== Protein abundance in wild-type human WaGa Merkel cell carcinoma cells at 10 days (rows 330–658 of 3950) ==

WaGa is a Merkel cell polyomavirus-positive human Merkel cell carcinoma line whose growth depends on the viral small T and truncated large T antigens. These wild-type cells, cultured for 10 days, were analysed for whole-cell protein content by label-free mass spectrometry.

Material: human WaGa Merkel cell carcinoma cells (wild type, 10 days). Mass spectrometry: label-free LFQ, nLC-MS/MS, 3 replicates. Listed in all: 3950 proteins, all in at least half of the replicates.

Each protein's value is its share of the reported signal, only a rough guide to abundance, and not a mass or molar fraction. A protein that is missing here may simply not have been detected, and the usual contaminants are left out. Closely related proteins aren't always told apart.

Coatomer subunit alpha (COPA) [P53621]  630 ppm
Myosin-10 (MYH10) [P35580]  630 ppm
Hepatoma-derived growth factor (HDGF) [P51858]  630 ppm
Thioredoxin-dependent peroxide reductase, mitochondrial (PRDX3) [P30048]  620 ppm
Kinesin-1 heavy chain (KIF5B) [P33176]  620 ppm
Platelet-activating factor acetylhydrolase IB subunit alpha1 (PAFAH1B3) [Q15102]  620 ppm
Alpha-soluble NSF attachment protein (NAPA) [P54920]  620 ppm
14-3-3 protein gamma (YWHAG) [P61981]  620 ppm
Small ribosomal subunit protein eS6 (RPS6) [P62753]  620 ppm
Small ribosomal subunit protein uS5 (RPS2) [P15880]  620 ppm
Staphylococcal nuclease domain-containing protein 1 (SND1) [Q7KZF4]  620 ppm
3-hydroxyacyl-CoA dehydrogenase type-2 (HSD17B10) [Q99714]  620 ppm
Cytochrome c (CYCS) [P99999]  620 ppm
Ribonucleoside-diphosphate reductase large subunit (RRM1) [P23921]  610 ppm
Heat shock protein 105 kDa (HSPH1) [Q92598]  610 ppm
Prosaposin (PSAP) [P07602]  610 ppm
Obg-like ATPase 1 (OLA1) [Q9NTK5]  610 ppm
Histone H2A.V (H2AZ2/H2AZ1) [Q71UI9]  610 ppm
Structural maintenance of chromosomes protein 1A (SMC1A) [Q14683]  610 ppm
Ran-specific GTPase-activating protein (RANBP1) [P43487]  600 ppm
Large ribosomal subunit protein eL30 (RPL30) [P62888]  600 ppm
Large ribosomal subunit protein eL19 (RPL19) [P84098]  600 ppm
Histone H2B type 3-B (H2BC26/H2BC21/H2BC3/…) [Q8N257]  600 ppm
Large ribosomal subunit protein uL15 (RPL27A) [P46776]  600 ppm
Proteasome activator complex subunit 1 (PSME1) [Q06323]  600 ppm
6-phosphogluconate dehydrogenase, decarboxylating (PGD) [P52209]  590 ppm
Small ribosomal subunit protein uS15 (RPS13) [P62277]  590 ppm
Heterogeneous nuclear ribonucleoprotein H3 (HNRNPH3) [P31942]  590 ppm
Heterogeneous nuclear ribonucleoprotein A/B (HNRNPAB) [Q99729]  590 ppm
Serine/threonine-protein phosphatase PP1-beta catalytic subunit (PPP1CB) [P62140]  590 ppm
Dolichyl-diphosphooligosaccharide--protein glycosyltransferase 48 kDa subunit (DDOST) [P39656]  590 ppm
Leucine-rich repeat-containing protein 59 (LRRC59) [Q96AG4]  580 ppm
2-oxoglutarate dehydrogenase complex component E1 (OGDH) [Q02218]  580 ppm
Ras-related protein Rab-1B (RAB1B/RAB1C) [Q9H0U4]  580 ppm
Protein-L-isoaspartate(D-aspartate) O-methyltransferase (PCMT1) [P22061]  580 ppm
Ubiquitin carboxyl-terminal hydrolase 5 (USP5) [P45974]  580 ppm
Purine nucleoside phosphorylase (PNP) [P00491]  580 ppm
Stalled ribosome sensor GCN1 (GCN1) [Q92616]  570 ppm
Putative RNA-binding protein Luc7-like 2 (LUC7L2) [Q9Y383]  570 ppm
Large ribosomal subunit protein P1 (RPLP1) [P05386]  570 ppm
RNA-binding protein EWS (EWSR1) [Q01844]  570 ppm
ELAV-like protein 1 (ELAVL1) [Q15717]  570 ppm
ATP synthase peripheral stalk subunit OSCP, mitochondrial (ATP5PO) [P48047]  570 ppm
Protein disulfide-isomerase A4 (PDIA4) [P13667]  570 ppm
S-formylglutathione hydrolase (ESD) [P10768]  570 ppm
Heat shock 70 kDa protein 4 (HSPA4) [P34932]  570 ppm
Glycerol-3-phosphate dehydrogenase, mitochondrial (GPD2) [P43304]  570 ppm
Adipocyte plasma membrane-associated protein (APMAP) [Q9HDC9]  570 ppm
Thioredoxin-related transmembrane protein 1 (TMX1) [Q9H3N1]  570 ppm
Lactoylglutathione lyase (GLO1) [Q04760]  570 ppm
Nucleolar protein 56 (NOP56) [O00567]  560 ppm
Nucleoside diphosphate kinase A (NME1) [P15531]  560 ppm
Electron transfer flavoprotein subunit beta (ETFB) [P38117]  560 ppm
Large ribosomal subunit protein uL23 (RPL23A) [P62750]  560 ppm
Acetyl-CoA acetyltransferase, cytosolic (ACAT2) [Q9BWD1]  560 ppm
Phenylalanine--tRNA ligase alpha subunit (FARSA) [Q9Y285]  550 ppm
Aldo-keto reductase family 1 member B1 (AKR1B1) [P15121]  550 ppm
RuvB-like 2 (RUVBL2) [Q9Y230]  550 ppm
Enhancer of rudimentary homolog (ERH) [P84090]  550 ppm
Electron transfer flavoprotein subunit alpha, mitochondrial (ETFA) [P13804]  550 ppm
Leucine-rich repeat-containing protein 47 (LRRC47) [Q8N1G4]  550 ppm
Small ribosomal subunit protein uS8 (RPS15A) [P62244]  550 ppm
26S proteasome non-ATPase regulatory subunit 11 (PSMD11) [O00231]  550 ppm
26S proteasome regulatory subunit 6A (PSMC3) [P17980]  550 ppm
RuvB-like 1 (RUVBL1) [Q9Y265]  550 ppm
Serine/arginine-rich splicing factor 2 (SRSF2) [Q01130]  550 ppm
Small ribosomal subunit protein eS25 (RPS25) [P62851]  540 ppm
14-3-3 protein eta (YWHAH) [Q04917]  540 ppm
Cation-independent mannose-6-phosphate receptor (IGF2R) [P11717]  540 ppm
Elongation factor 1-delta (EEF1D) [P29692]  540 ppm
Unconventional myosin-VI (MYO6) [Q9UM54]  530 ppm
Large ribosomal subunit protein uL6 (RPL9) [P32969]  530 ppm
SUMO-conjugating enzyme UBC9 (UBE2I) [P63279]  530 ppm
Glycogen phosphorylase, brain form (PYGB) [P11216]  530 ppm
Transcription elongation factor A protein 1 (TCEA1) [P23193]  530 ppm
Large ribosomal subunit protein eL22 (RPL22) [P35268]  530 ppm
Adenylate kinase 2, mitochondrial (AK2) [P54819]  520 ppm
26S proteasome regulatory subunit 7 (PSMC2) [P35998]  520 ppm
Small ribosomal subunit protein uS11 (RPS14) [P62263]  520 ppm
Guanine nucleotide-binding protein G(I)/G(S)/G(T) subunit beta-1 (GNB1) [P62873]  520 ppm
Ras GTPase-activating protein-binding protein 1 (G3BP1) [Q13283]  510 ppm
26S proteasome non-ATPase regulatory subunit 3 (PSMD3) [O43242]  510 ppm
Cytochrome b-c1 complex subunit 2, mitochondrial (UQCRC2) [P22695]  510 ppm
Structural maintenance of chromosomes protein 3 (SMC3) [Q9UQE7]  510 ppm
Hexokinase-1 (HK1) [P19367]  510 ppm
Spectrin beta chain, non-erythrocytic 2 (SPTBN2) [O15020]  510 ppm
Very-long-chain enoyl-CoA reductase (TECR) [Q9NZ01]  510 ppm
ATP synthase F(1) complex subunit gamma, mitochondrial (ATP5F1C) [P36542]  510 ppm
26S proteasome non-ATPase regulatory subunit 1 (PSMD1) [Q99460]  500 ppm
CTP synthase 1 (CTPS1) [P17812]  500 ppm
Serine/arginine-rich splicing factor 6 (SRSF6) [Q13247]  500 ppm
TAR DNA-binding protein 43 (TARDBP) [Q13148]  500 ppm
Chromobox protein homolog 5 (CBX5) [P45973]  500 ppm
Tubulin beta-3 chain (TUBB3) [Q13509]  500 ppm
Nuclear cap-binding protein subunit 1 (NCBP1) [Q09161]  500 ppm
RNA-binding protein 14 (RBM14) [Q96PK6]  500 ppm
Importin-7 (IPO7) [O95373]  500 ppm
Cysteine--tRNA ligase, cytoplasmic (CARS1) [P49589]  490 ppm
Eukaryotic translation initiation factor 2 subunit 1 (EIF2S1) [P05198]  490 ppm
26S proteasome regulatory subunit 10B (PSMC6) [P62333]  490 ppm
Proteasome subunit alpha type-3 (PSMA3) [P25788]  490 ppm
Histone deacetylase 2 (HDAC2) [Q92769]  490 ppm
Large ribosomal subunit protein uL29 (RPL35) [P42766]  490 ppm
Small ribosomal subunit protein eS10 (RPS10/RPS10P5) [P46783]  480 ppm
Nucleosome assembly protein 1-like 4 (NAP1L4) [Q99733]  480 ppm
Translocation protein SEC63 homolog (SEC63) [Q9UGP8]  480 ppm
Vacuolar protein sorting-associated protein 35 (VPS35) [Q96QK1]  480 ppm
Phosphoserine aminotransferase (PSAT1) [Q9Y617]  480 ppm
Peroxiredoxin-6 (PRDX6) [P30041]  480 ppm
Large ribosomal subunit protein eL20 (RPL18A) [Q02543]  480 ppm
NAD-dependent malic enzyme, mitochondrial (ME2) [P23368]  480 ppm
Tubulin beta-8 chain (TUBB8/TUBB8B) [Q3ZCM7]  470 ppm
Small nuclear ribonucleoprotein Sm D1 (SNRPD1) [P62314]  470 ppm
NEDD8-conjugating enzyme Ubc12 (UBE2M) [P61081]  470 ppm
Y-box-binding protein 1 (YBX1) [P67809]  470 ppm
Acyl-CoA-binding protein (DBI) [P07108]  470 ppm
Kinectin (KTN1) [Q86UP2]  470 ppm
Catenin alpha-1 (CTNNA1) [P35221]  470 ppm
E3 SUMO-protein ligase RanBP2 (RANBP2) [P49792]  470 ppm
5'-3' exoribonuclease 2 (XRN2) [Q9H0D6]  470 ppm
Proteasome subunit beta type-1 (PSMB1) [P20618]  470 ppm
NAD(P) transhydrogenase, mitochondrial (NNT) [Q13423]  470 ppm
Nuclear migration protein nudC (NUDC) [Q9Y266]  470 ppm
Eukaryotic translation initiation factor 3 subunit B (EIF3B) [P55884]  470 ppm
Talin-1 (TLN1) [Q9Y490]  470 ppm
26S proteasome regulatory subunit 4 (PSMC1) [P62191]  470 ppm
Mitochondrial import inner membrane translocase subunit TIM44 (TIMM44) [O43615]  470 ppm
Probable ATP-dependent RNA helicase DDX6 (DDX6) [P26196]  460 ppm
Microtubule-associated protein 4 (MAP4) [P27816]  460 ppm
N-alpha-acetyltransferase 15, NatA auxiliary subunit (NAA15) [Q9BXJ9]  460 ppm
Stomatin-like protein 2, mitochondrial (STOML2) [Q9UJZ1]  460 ppm
Large ribosomal subunit protein eL24 (RPL24) [P83731]  460 ppm
ADP-ribosylation factor 5 (ARF5) [P84085]  460 ppm
Mitochondrial 2-oxoglutarate/malate carrier protein (SLC25A11) [Q02978]  460 ppm
Nucleolar RNA helicase 2 (DDX21) [Q9NR30]  460 ppm
Syntaxin-binding protein 1 (STXBP1) [P61764]  460 ppm
Inorganic pyrophosphatase 2, mitochondrial (PPA2) [Q9H2U2]  460 ppm
Cleavage and polyadenylation specificity factor subunit 5 (NUDT21) [O43809]  460 ppm
Proteasome subunit alpha type-5 (PSMA5) [P28066]  460 ppm
26S proteasome regulatory subunit 8 (PSMC5) [P62195]  450 ppm
Ubiquitin carboxyl-terminal hydrolase 7 (USP7) [Q93009]  450 ppm
UDP-glucose:glycoprotein glucosyltransferase 1 (UGGT1) [Q9NYU2]  450 ppm
26S proteasome regulatory subunit 6B (PSMC4) [P43686]  450 ppm
FACT complex subunit SPT16 (SUPT16H) [Q9Y5B9]  450 ppm
Splicing factor 3A subunit 3 (SF3A3) [Q12874]  450 ppm
Poly(U)-binding-splicing factor PUF60 (PUF60) [Q9UHX1]  450 ppm
Acidic leucine-rich nuclear phosphoprotein 32 family member B (ANP32B) [Q92688]  450 ppm
Transcription elongation regulator 1 (TCERG1) [O14776]  450 ppm
Activator of 90 kDa heat shock protein ATPase homolog 1 (AHSA1) [O95433]  450 ppm
FACT complex subunit SSRP1 (SSRP1) [Q08945]  440 ppm
Dihydropyrimidinase-related protein 5 (DPYSL5) [Q9BPU6]  440 ppm
Bcl-2-associated transcription factor 1 (BCLAF1) [Q9NYF8]  440 ppm
Rab GDP dissociation inhibitor alpha (GDI1) [P31150]  440 ppm
Aldo-keto reductase family 1 member A1 (AKR1A1) [P14550]  430 ppm
Lipopolysaccharide-responsive and beige-like anchor protein (LRBA) [P50851]  430 ppm
Microtubule-associated protein RP/EB family member 1 (MAPRE1) [Q15691]  430 ppm
Replication protein A 70 kDa DNA-binding subunit (RPA1) [P27694]  430 ppm
26S proteasome non-ATPase regulatory subunit 6 (PSMD6) [Q15008]  430 ppm
CCR4-NOT transcription complex subunit 1 (CNOT1) [A5YKK6]  430 ppm
N-acetylneuraminate-9-phosphate synthase (NANS) [Q9NR45]  430 ppm
Small ribosomal subunit protein eS26 (RPS26/RPS26P11) [P62854]  430 ppm
Deoxyuridine 5'-triphosphate nucleotidohydrolase, mitochondrial (DUT) [P33316]  430 ppm
Large ribosomal subunit protein uL13 (RPL13A/RPL13AP3) [P40429]  430 ppm
Large ribosomal subunit protein uL16 (RPL10) [P27635]  430 ppm
Tumor protein D52 (TPD52) [P55327]  430 ppm
Small ribosomal subunit protein eS17 (RPS17) [P08708]  430 ppm
Signal recognition particle 14 kDa protein (SRP14) [P37108]  430 ppm
Complement component 1 Q subcomponent-binding protein, mitochondrial (C1QBP) [Q07021]  430 ppm
Large ribosomal subunit protein eL31 (RPL31) [P62899]  420 ppm
Spliceosome associated factor 3, U4/U6 recycling protein (SART3) [Q15020]  420 ppm
Pyruvate dehydrogenase E1 component subunit beta, mitochondrial (PDHB) [P11177]  420 ppm
Proteasome subunit alpha type-4 (PSMA4) [P25789]  420 ppm
SWI/SNF-related matrix-associated actin-dependent regulator of chromatin subfamily A member 5 (SMARCA5) [O60264]  420 ppm
Tubulin--tyrosine ligase-like protein 12 (TTLL12) [Q14166]  420 ppm
Heterochromatin protein 1-binding protein 3 (HP1BP3) [Q5SSJ5]  420 ppm
Serrate RNA effector molecule homolog (SRRT) [Q9BXP5]  420 ppm
RNA-binding protein 3 (RBM3) [P98179]  420 ppm
Pyrroline-5-carboxylate reductase 1, mitochondrial (PYCR1) [P32322]  420 ppm
Signal recognition particle 9 kDa protein (SRP9) [P49458]  420 ppm
Basigin (BSG) [P35613]  420 ppm
Serine--tRNA ligase, cytoplasmic (SARS1) [P49591]  410 ppm
Glutamine--fructose-6-phosphate aminotransferase [isomerizing] 1 (GFPT1) [Q06210]  410 ppm
Adenosine kinase (ADK) [P55263]  410 ppm
Myosin light polypeptide 6 (MYL6) [P60660]  410 ppm
Regulator of nonsense transcripts 1 (UPF1) [Q92900]  410 ppm
Histone H1.10 (H1-10) [Q92522]  410 ppm
Large ribosomal subunit protein eL21 (RPL21) [P46778]  410 ppm
Cell division cycle 5-like protein (CDC5L) [Q99459]  400 ppm
Prolyl endopeptidase (PREP) [P48147]  400 ppm
SAP domain-containing ribonucleoprotein (SARNP) [P82979]  400 ppm
Alpha-actinin-1 (ACTN1) [P12814]  400 ppm
Proteasome subunit beta type-5 (PSMB5) [P28074]  400 ppm
Dihydropyrimidinase-related protein 2 (DPYSL2) [Q16555]  400 ppm
Eukaryotic translation initiation factor 2 subunit 2 (EIF2S2) [P20042]  400 ppm
rRNA 2'-O-methyltransferase fibrillarin (FBL) [P22087]  400 ppm
Exportin-5 (XPO5) [Q9HAV4]  400 ppm
Lysine--tRNA ligase (KARS1) [Q15046]  400 ppm
UV excision repair protein RAD23 homolog B (RAD23B) [P54727]  400 ppm
Glutamate dehydrogenase 1, mitochondrial (GLUD1/GLUD2) [P00367]  400 ppm
Large ribosomal subunit protein eL32 (RPL32) [P62910]  400 ppm
RNA-binding protein RO60 (RO60) [P10155]  400 ppm
Ras-related protein Rab-2A (RAB2A) [P61019]  400 ppm
Dihydropyrimidinase-related protein 1 (CRMP1) [Q14194]  400 ppm
Serine-threonine kinase receptor-associated protein (STRAP) [Q9Y3F4]  400 ppm
Inosine-5'-monophosphate dehydrogenase 2 (IMPDH2) [P12268]  390 ppm
Epithelial cell adhesion molecule (EPCAM) [P16422]  390 ppm
Large ribosomal subunit protein uL22 (RPL17) [P18621]  390 ppm
Nascent polypeptide-associated complex subunit alpha, muscle-specific form (NACA) [E9PAV3]  390 ppm
V-type proton ATPase catalytic subunit A (ATP6V1A) [P38606]  390 ppm
Eukaryotic translation initiation factor 5 (EIF5) [P55010]  390 ppm
Ras-related protein Rab-6A (RAB6A) [P20340]  390 ppm
Pre-mRNA-processing factor 6 (PRPF6) [O94906]  390 ppm
ATP synthase peripheral stalk subunit d, mitochondrial (ATP5PD) [O75947]  390 ppm
Ubiquitin-conjugating enzyme E2 variant 2 (UBE2V2) [Q15819]  390 ppm
SWI/SNF complex subunit SMARCC1 (SMARCC1) [Q92922]  390 ppm
RNA-binding protein Raly (RALY) [Q9UKM9]  380 ppm
Chloride intracellular channel protein 4 (CLIC4) [Q9Y696]  380 ppm
ADP-ribosylation factor 1 (ARF1/ARF3) [P84077]  380 ppm
Annexin A6 (ANXA6) [P08133]  380 ppm
Destrin (DSTN) [P60981]  380 ppm
Importin-5 (IPO5) [O00410]  380 ppm
Cytosolic acyl coenzyme A thioester hydrolase (ACOT7) [O00154]  380 ppm
Eukaryotic translation initiation factor 4 gamma 1 (EIF4G1) [Q04637]  380 ppm
Nucleolar protein 58 (NOP58) [Q9Y2X3]  380 ppm
Eukaryotic translation initiation factor 3 subunit C (EIF3C/EIF3CL) [Q99613]  370 ppm
Dihydrolipoyllysine-residue acetyltransferase component of pyruvate dehydrogenase complex, mitochondrial (DLAT) [P10515]  370 ppm
Mitochondrial carrier homolog 2 (MTCH2) [Q9Y6C9]  370 ppm
Transmembrane emp24 domain-containing protein 10 (TMED10) [P49755]  370 ppm
Ribonuclease inhibitor (RNH1) [P13489]  370 ppm
Casein kinase II subunit alpha (CSNK2A1/CSNK2A3) [P68400]  370 ppm
Protein phosphatase 1G (PPM1G) [O15355]  370 ppm
4-trimethylaminobutyraldehyde dehydrogenase (ALDH9A1) [P49189]  370 ppm
Proteasome subunit beta type-2 (PSMB2) [P49721]  370 ppm
Band 4.1-like protein 3 (EPB41L3) [Q9Y2J2]  370 ppm
Scaffold attachment factor B1 (SAFB) [Q15424]  370 ppm
Vesicle-associated membrane protein-associated protein B/C (VAPB) [O95292]  370 ppm
RNA-binding protein 25 (RBM25) [P49756]  360 ppm
Calumenin (CALU) [O43852]  360 ppm
Ubiquitin carboxyl-terminal hydrolase 14 (USP14) [P54578]  360 ppm
Small ribosomal subunit protein uS17 (RPS11) [P62280]  360 ppm
26S proteasome non-ATPase regulatory subunit 13 (PSMD13) [Q9UNM6]  360 ppm
Exportin-T (XPOT) [O43592]  360 ppm
Filamin-A (FLNA) [P21333]  360 ppm
Nuclear pore membrane glycoprotein 210 (NUP210) [Q8TEM1]  360 ppm
RNA-binding protein 39 (RBM39) [Q14498]  360 ppm
Large neutral amino acids transporter small subunit 1 (SLC7A5) [Q01650]  360 ppm
Ran GTPase-activating protein 1 (RANGAP1) [P46060]  360 ppm
Programmed cell death 6-interacting protein (PDCD6IP) [Q8WUM4]  360 ppm
Mitotic checkpoint protein BUB3 (BUB3) [O43684]  350 ppm
Dynein light chain 2, cytoplasmic (DYNLL2) [Q96FJ2]  350 ppm
CCHC-type zinc finger nucleic acid binding protein (CNBP) [P62633]  350 ppm
NHP2-like protein 1 (SNU13) [P55769]  350 ppm
Tubulin alpha-4A chain (TUBA4A) [P68366]  350 ppm
Large ribosomal subunit protein eL14 (RPL14) [P50914]  350 ppm
26S proteasome non-ATPase regulatory subunit 5 (PSMD5) [Q16401]  350 ppm
Eukaryotic translation initiation factor 4 gamma 2 (EIF4G2) [P78344]  350 ppm
ATP-dependent DNA helicase Q1 (RECQL) [P46063]  350 ppm
RNA transcription, translation and transport factor protein (RTRAF) [Q9Y224]  350 ppm
Ras-related protein Rab-7a (RAB7A) [P51149]  350 ppm
Lysosome-associated membrane glycoprotein 1 (LAMP1) [P11279]  350 ppm
Bifunctional methylenetetrahydrofolate dehydrogenase/cyclohydrolase, mitochondrial (MTHFD2) [P13995]  350 ppm
ATP-dependent RNA helicase DDX42 (DDX42) [Q86XP3]  350 ppm
Branched-chain-amino-acid aminotransferase, mitochondrial (BCAT2) [O15382]  350 ppm
Extended synaptotagmin-1 (ESYT1) [Q9BSJ8]  350 ppm
Nuclear mitotic apparatus protein 1 (NUMA1) [Q14980]  340 ppm
Ribose-phosphate pyrophosphokinase 2 (PRPS2) [P11908]  340 ppm
Dynamin-1-like protein (DNM1L) [O00429]  340 ppm
Splicing factor U2AF 35 kDa subunit (U2AF1/U2AF1L4) [Q01081]  340 ppm
Large ribosomal subunit protein uL24 (RPL26/RPL26L1) [P61254]  340 ppm
Splicing factor 1 (SF1) [Q15637]  340 ppm
Xaa-Pro dipeptidase (PEPD) [P12955]  340 ppm
5'-nucleotidase domain-containing protein 3 (NT5DC3) [Q86UY8]  340 ppm
Proteasome subunit alpha type-2 (PSMA2) [P25787]  340 ppm
Cystathionine beta-synthase (CBS) [P35520]  340 ppm
Thyroid hormone receptor-associated protein 3 (THRAP3) [Q9Y2W1]  340 ppm
Dolichyl-diphosphooligosaccharide--protein glycosyltransferase subunit STT3A (STT3A) [P46977]  340 ppm
F-actin-capping protein subunit alpha-1 (CAPZA1) [P52907]  340 ppm
ATP-dependent RNA helicase DDX39A (DDX39A) [O00148]  340 ppm
Hydroxymethylglutaryl-CoA synthase, cytoplasmic (HMGCS1) [Q01581]  340 ppm
Chromobox protein homolog 3 (CBX3) [Q13185]  340 ppm
6-phosphogluconolactonase (PGLS) [O95336]  340 ppm
NADH-cytochrome b5 reductase 3 (CYB5R3) [P00387]  330 ppm
Ras-related protein Rab-10 (RAB10) [P61026]  330 ppm
Pyruvate dehydrogenase E1 component subunit alpha, somatic form, mitochondrial (PDHA1) [P08559]  330 ppm
Argininosuccinate synthase (ASS1) [P00966]  330 ppm
Core histone macro-H2A.1 (MACROH2A1) [O75367]  330 ppm
Large ribosomal subunit protein uL5 (RPL11) [P62913]  330 ppm
Large ribosomal subunit protein eL36 (RPL36) [Q9Y3U8]  330 ppm
Cytochrome c1, heme protein, mitochondrial (CYC1) [P08574]  330 ppm
Glyoxalase domain-containing protein 4 (GLOD4) [Q9HC38]  330 ppm
Cytochrome c oxidase subunit 4 isoform 1, mitochondrial (COX4I1) [P13073]  330 ppm
NudC domain-containing protein 1 (NUDCD1) [Q96RS6]  330 ppm
Structural maintenance of chromosomes flexible hinge domain-containing protein 1 (SMCHD1) [A6NHR9]  320 ppm
E3 ubiquitin-protein ligase UBR4 (UBR4) [Q5T4S7]  320 ppm
Aspartate aminotransferase, cytoplasmic (GOT1) [P17174]  320 ppm
Methylmalonate-semialdehyde/malonate-semialdehyde dehydrogenase [acylating], mitochondrial (ALDH6A1) [Q02252]  320 ppm
Alcohol dehydrogenase class-3 (ADH5) [P11766]  320 ppm
Sideroflexin-1 (SFXN1) [Q9H9B4]  320 ppm
Coatomer subunit beta (COPB1) [P53618]  320 ppm
Adenosine 5'-monophosphoramidase HINT1 (HINT1) [P49773]  320 ppm
High mobility group protein B3 (HMGB3) [O15347]  310 ppm
Serine/threonine-protein kinase VRK1 (VRK1) [Q99986]  310 ppm
U1 small nuclear ribonucleoprotein A (SNRPA) [P09012]  310 ppm
Myristoylated alanine-rich C-kinase substrate (MARCKS) [P29966]  310 ppm
ATP synthase peripheral stalk subunit b, mitochondrial (ATP5PB) [P24539]  310 ppm
Vesicle-fusing ATPase (NSF) [P46459]  310 ppm
RNA cytosine C(5)-methyltransferase NSUN2 (NSUN2) [Q08J23]  310 ppm
Tripeptidyl-peptidase 2 (TPP2) [P29144]  310 ppm
Eukaryotic translation initiation factor 3 subunit I (EIF3I) [Q13347]  310 ppm
DAZ-associated protein 1 (DAZAP1) [Q96EP5]  310 ppm
Small ribosomal subunit protein eS24 (RPS24) [P62847]  310 ppm
Protein NipSnap homolog 3A (NIPSNAP3A) [Q9UFN0]  310 ppm
Protein canopy homolog 2 (CNPY2) [Q9Y2B0]  310 ppm
Ribosomal protein eS27-like (RPS27L) [Q71UM5]  300 ppm
Reticulon-3 (RTN3) [O95197]  300 ppm
Sulfhydryl oxidase 2 (QSOX2) [Q6ZRP7]  300 ppm
Exosome RNA helicase MTR4 (MTREX) [P42285]  300 ppm
Mitochondrial import receptor subunit TOM40 homolog (TOMM40) [O96008]  300 ppm
RNA-binding protein 12 (RBM12) [Q9NTZ6]  300 ppm
N-acetylglucosamine-6-sulfatase (GNS) [P15586]  300 ppm
Transferrin receptor protein 1 (TFRC) [P02786]  300 ppm
Small nuclear ribonucleoprotein E (SNRPE) [P62304]  300 ppm
Tumor protein D54 (TPD52L2) [O43399]  300 ppm
Tubulin-specific chaperone A (TBCA) [O75347]  300 ppm
Neural cell adhesion molecule 1 (NCAM1) [P13591]  300 ppm
Serine/arginine repetitive matrix protein 2 (SRRM2) [Q9UQ35]  300 ppm
Apoptosis-inducing factor 1, mitochondrial (AIFM1) [O95831]  300 ppm
AP-2 complex subunit beta (AP2B1) [P63010]  300 ppm
Mitochondrial proton/calcium exchanger protein (LETM1) [O95202]  300 ppm